Title: Tb927.5.4380 – Kinetoplastid-specific Protein Phosphatase 1 in Trypanosoma brucei

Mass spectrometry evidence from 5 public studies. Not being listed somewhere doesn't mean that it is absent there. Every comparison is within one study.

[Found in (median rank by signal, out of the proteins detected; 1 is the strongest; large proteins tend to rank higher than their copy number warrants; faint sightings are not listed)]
bloodstream form  no. 490 of 3900 (1 study)
cultured cells  no. 780 of 3600 (3 studies, 550 to 950)

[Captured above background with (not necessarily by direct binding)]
PABP1-TurboID pull-down vs untagged wild-type control [streptavidin pull-downs of biotinylated proteins from Trypanosoma brucei bloodstream-form cells]: quantified only in PABP1 bait (n=3)
CARP3-BirA* proximity labelling vs control [streptavidin pull-downs from Trypanosoma brucei bloodstream forms]: 2.2x (n=3)